Title: hxpB – Hexitol phosphatase B, Escherichia coli

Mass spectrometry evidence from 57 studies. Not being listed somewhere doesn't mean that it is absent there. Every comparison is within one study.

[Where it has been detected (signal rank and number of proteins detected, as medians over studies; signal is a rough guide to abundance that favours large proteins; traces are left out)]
• cultured cells (Escherichia coli with Escherichia virus T7); #770 of 2700 (1 study)
• cultured cells (Escherichia coli with Piromyces finnis); #680 of 1600 (1 study)
• cultured cells; #760 of 1800 (51 studies, middle half 600 to 870)
• cultured cells (Escherichia coli with Escherichia phage hildybeyeler); #990 of 2400 (1 study)
• biofilm; #1000 of 2100 (2 studies, 880 to 1100)
• cultured cells (Escherichia coli with Eggerthella lenta); #850 of 1300 (1 study)

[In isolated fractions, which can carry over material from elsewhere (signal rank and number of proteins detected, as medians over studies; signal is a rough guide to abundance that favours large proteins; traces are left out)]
• cultured cells, insoluble fraction; #490 of 2200 (1 study)
• cultured cells, soluble fraction; #510 of 2100 (1 study)

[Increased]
• 90 min outgrowth vs stationary phase (0 min) [Escherichia coli K-12 cells growing in LB]: 1.9× (n=2)
• hfq deletion vs wild type [Escherichia coli K-12 MG1655 cells grown in Gutnick minimal medium and nitrogen-starved for 24 h]: 1.5× (n=3)

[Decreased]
• periplasmic hGH production (OmpA signal peptide) vs empty vector [Escherichia coli W3110 Δrha cells carrying a rhamnose-inducible expression vector, grown in LB]: quantified only in empty vector (n=3)
• 5x rnpA49 amplification vs rnpA49 parent, both at 30 C [Escherichia coli K-12 MG1655 cultures]: 1.4× (n=2)
• 5x rnpA49 amplification vs rnpA49 parent, both at 40 C [Escherichia coli K-12 MG1655 cultures]: 1.3× (n=2)